# Homo sapiens Differentially expressed in FDCP 6 homolog (DEF6) [Q9H4E7] (entries 1 to 152 of 304)

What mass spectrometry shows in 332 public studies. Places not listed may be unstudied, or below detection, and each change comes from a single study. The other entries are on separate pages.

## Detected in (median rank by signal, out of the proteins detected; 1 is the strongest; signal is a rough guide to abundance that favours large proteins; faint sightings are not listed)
  MUTZ-3 cells | no. 210 of 4200 (1 study)
  CD4+CCR6+ T cells | no. 480 of 5000 (1 study)
  memory T cells | no. 570 of 5500 (1 study)
  regulatory T cells | no. 520 of 3100 (1 study)
  naive T cells | no. 690 of 5400 (1 study)
  CD3+ T cells | no. 540 of 3100 (1 study)
  conventional CD4+ T cells | no. 540 of 3000 (1 study)
  neutrophils | no. 570 of 3100 (4 studies, 320 to 770)
  MOLT-4 cells | no. 890 of 5600 (2 studies, 720 to 1000)
  induced regulatory T cells | no. 710 of 3500 (1 study)
  blood neutrophils | no. 720 of 3500 (10 studies, middle half 680 to 810)
  NCI-H929 cells | no. 1100 of 8500 (1 study)
  activated CD4+ T cells | no. 750 of 3400 (1 study)
  VL-17A cells | no. 1000 of 6100 (1 study)
  U937 cells | no. 970 of 5400 (6 studies, 660 to 2000)
  iPSC-derived microglia | no. 1100 of 6700 (2 studies, 570 to 1700)
  peripheral blood mononuclear cells | no. 1100 of 5900 (5 studies, 600 to 2300)
  umbilical cord blood | no. 660 of 2200 (1 study)
  T-ALL cells | no. 1000 of 4800 (2 studies, 930 to 1100)
  CD34+ hematopoietic stem/progenitor cells | no. 1200 of 7000 (1 study)
  B cells | no. 1000 of 4900 (2 studies, 340 to 1700)
  metastatic pancreatic ductal adenocarcinoma tumor | no. 1300 of 7000 (1 study)
  CD4+ CAR-T cells | no. 1100 of 5100 (1 study)
  pleura | no. 1100 of 5500 (1 study)
  KBM-7 cells | no. 1300 of 7500 (1 study)
  OCI-AML2 cells | no. 1100 of 5200 (2 studies, 820 to 1400)
  CD8+ CAR-T cells | no. 1200 of 6400 (1 study)
  CD4+ T cells | no. 1100 of 5200 (4 studies, 540 to 3100)
  U1 cells (Homo sapiens with Human immunodeficiency virus 1) | no. 1300 of 6400 (1 study)
  T cells | no. 1000 of 3900 (6 studies, 880 to 1100)
  KG-1 cells | no. 1300 of 6000 (1 study)
  CD8+ T cells | no. 880 of 2600 (3 studies, 660 to 1700)
  CCRF-CEM cells | no. 1000 of 3600 (1 study)
  THP-1 cells | no. 1200 of 4800 (17 studies, middle half 1100 to 1900)
  thymus | no. 980 of 3100 (1 study)
  Jurkat cells | no. 1400 of 6200 (17 studies, middle half 1200 to 1700)
  OCI cells | no. 990 of 2900 (1 study)
  OV231 cells | no. 1600 of 7200 (1 study)
  MOLM-13 cells | no. 1300 of 4800 (4 studies, 830 to 3700)
  PEER cells | no. 1100 of 3400 (1 study)
  SKM-1 cells | no. 1500 of 6000 (1 study)
  lymphoblastoid cells | no. 1200 of 3600 (2 studies, 1000 to 1300)
  RS4;11 cells | no. 1500 of 5800 (1 study)
  sputum | no. 1000 of 2600 (1 study)
  THP-1 cells (Homo sapiens with Semliki Forest virus) | no. 1400 of 4900 (1 study)
  HL-60 cells | no. 1500 of 5500 (4 studies, 990 to 2200)
  chronic lymphocytic leukemia cells | no. 1300 of 3800 (3 studies, 1200 to 2100)
  kidney cortex | no. 650 of 960 (1 study)
  vertebra | no. 1600 of 5700 (1 study)
  skin-derived mast cells | no. 1400 of 4100 (1 study)
  THP-1 macrophages (Homo sapiens with Vaccinia virus) | no. 1800 of 7200 (1 study)
  KG-1a cells | no. 1700 of 6000 (1 study)
  tonsil | no. 1500 of 5000 (1 study)
  mobilized peripheral blood CD34+ cells | no. 2000 of 8300 (1 study)
  MM6 cells | no. 1700 of 5900 (1 study)
  intermediate monocytes | no. 1400 of 4100 (1 study)
  JJN-3 cells | no. 2000 of 8400 (1 study)
  lymphoma cell lines | no. 2100 of 9100 (1 study)
  Kasumi-1 cells | no. 1500 of 4500 (3 studies, 1400 to 2600)
  RC-K8 cells | no. 2000 of 7800 (1 study)
  ALL-SIL cells | no. 1300 of 3300 (1 study)
  KARPAS-45 cells | no. 1300 of 3400 (1 study)
  prostate cancer cells | no. 2200 of 9600 (1 study)
  low-density neutrophils | no. 1300 of 3200 (1 study)
  leukemic stem/progenitor cells | no. 2000 of 7800 (1 study)
  ventricular zone | no. 1200 of 2600 (1 study)
  Mono-Mac-6 cells | no. 1800 of 6000 (1 study)
  THP-1 cells (Homo sapiens with Mycobacterium marinum) | no. 1300 of 3100 (1 study)
  MOLT-16 cells | no. 1400 of 3400 (1 study)
  AML cells | no. 1800 of 5800 (4 studies, 1600 to 2700)
  melanoma | no. 2100 of 7300 (1 study)
  OCI-Ly1 cells | no. 2200 of 7900 (1 study)
  NALM-6 cells | no. 2200 of 8100 (1 study)
  NB4 cells | no. 1700 of 4900 (2 studies, 1600 to 1800)
  PLB-985 cells | no. 1900 of 5900 (1 study)
  bronchoalveolar lavage fluid | no. 1700 of 4600 (1 study)
  EOL-1 cells | no. 1900 of 5900 (1 study)
  K029A cells | no. 2000 of 6600 (1 study)
  MM.1S cells | no. 1900 of 5600 (8 studies, middle half 1800 to 2500)
  peripheral blood leukocytes | no. 1600 of 4100 (1 study)
  HSB-2 cells | no. 1500 of 3300 (1 study)
  PL-21 cells | no. 2000 of 5700 (1 study)
  spleen | no. 1500 of 3200 (1 study)
  Ramos cells | no. 2200 of 6700 (2 studies, 1100 to 3200)
  bone marrow leukemic blasts | no. 1200 of 2200 (1 study)
  UT-7 cells | no. 2000 of 5900 (1 study)
  peripheral blood AML blasts | no. 2000 of 5500 (1 study)
  ME-1 cells | no. 2000 of 5800 (1 study)
  peripheral blood leukemia cells | no. 2000 of 5600 (3 studies, 2000 to 2400)
  SET-2 cells | no. 2100 of 5900 (1 study)
  P12-ICHIKAWA cells | no. 1500 of 3300 (1 study)
  skull | no. 1900 of 5100 (1 study)
  LOUCY cells | no. 1600 of 3600 (1 study)
  OVCAR-8 cells | no. 2200 of 6600 (1 study)
  PEO1 cells | no. 2200 of 6300 (1 study)
  SEM cells | no. 2500 of 8100 (1 study)
  THP-1 macrophages | no. 2100 of 5500 (6 studies, 1800 to 3300)
  HPB-ALL cells | no. 1600 of 3200 (1 study)
  decidua | no. 1200 of 1900 (1 study)
  pelvis | no. 2200 of 5400 (1 study)
  ML-2 cells | no. 2200 of 5800 (1 study)
  gingival crevicular fluid (Homo sapiens with microbial community) | no. 1500 of 2500 (1 study)
  testis | no. 1800 of 3900 (2 studies, 760 to 2900)
  MV4-11 cells | no. 2400 of 6300 (6 studies, 1100 to 4000)
  SeAx cells | no. 1800 of 3500 (1 study)
  SD-1 cells | no. 2300 of 5700 (1 study)
  SIG-M5 cells | no. 2300 of 5800 (1 study)
  LP-1 cells | no. 2700 of 8100 (1 study)
  OCI-AML5 cells | no. 2300 of 5900 (1 study)
  adipose tissue mast cells | no. 1700 of 3000 (1 study)
  monocytes | no. 1600 of 2900 (4 studies, 770 to 2000)
  head and neck squamous cell carcinoma tumor | no. 2900 of 9200 (1 study)
  skin mast cells | no. 1700 of 2900 (1 study)
  MIA PaCa-2 cells | no. 2400 of 6100 (7 studies, 1500 to 3900)
  HEL92.1.7 cells | no. 2300 of 5800 (1 study)
  lung | no. 3100 of 9800 (2 studies, 1900 to 4200)
  platelets | no. 1800 of 3100 (1 study)
  KMS-34 cells | no. 2200 of 4700 (1 study)
  microglia | no. 2700 of 7200 (1 study)
  3D bone model | no. 1900 of 3300 (1 study)
  AML blasts | no. 2500 of 5800 (2 studies, 2000 to 3000)
  lung tumor | no. 2700 of 6600 (3 studies, 2700 to 3300)
  breast | no. 2600 of 5900 (1 study)
  liver | no. 2500 of 5600 (3 studies, 1900 to 3700)
  acute myeloid leukemia cells | no. 2200 of 4300 (1 study)
  SUP-T1 cells | no. 1900 of 3100 (1 study)
  RPMI-8226 cells | no. 2700 of 6200 (2 studies, 1300 to 4100)
  esophagus | no. 2700 of 6000 (1 study)
  CD34+ bone marrow cells | no. 2200 of 4100 (1 study)
  BxPC-3 cells | no. 2000 of 3400 (1 study)
  RKO cells | no. 2900 of 7000 (5 studies, 1100 to 3900)
  luminal progenitor cells | no. 2700 of 5800 (1 study)
  BT-20 cells | no. 3200 of 8100 (1 study)
  MFM223 and MDA-MB-231 cells | no. 3000 of 6900 (1 study)
  breast tumor | no. 2700 of 5800 (2 studies, 2400 to 3100)
  HCT116 cells | no. 2900 of 6500 (18 studies, middle half 2700 to 3700)
  monocyte-derived macrophages | no. 2700 of 5800 (3 studies, 2000 to 4200)
  macrophages | no. 2200 of 3600 (2 studies, 2100 to 2200)
  bone marrow plasma cells | no. 2300 of 3900 (1 study)
  blood platelets | no. 2300 of 4100 (1 study)
  OPM-2 cells | no. 3300 of 8100 (1 study)
  monocytes (Homo sapiens with Zika virus) | no. 2000 of 2800 (1 study)
  MEG-01 cells | no. 3200 of 7300 (2 studies, 2200 to 4100)
  K562 cells | no. 3100 of 6900 (17 studies, middle half 2400 to 3400)
  OCI-AML3 cells | no. 2900 of 6000 (1 study)
  OV81.2 cells | no. 3200 of 7200 (1 study)
  pelvis bone marrow | no. 2800 of 5500 (1 study)
  LS180 cells | no. 4000 of 11000 (1 study)
  cultured breast cell line | no. 3200 of 6900 (1 study)
  iPSC-derived macrophages | no. 3300 of 7200 (2 studies, 3100 to 3600)
  oral squamous cell carcinoma | no. 2600 of 4600 (1 study)
  MDA-MB-231 cells | no. 3100 of 6200 (14 studies, middle half 2500 to 3800)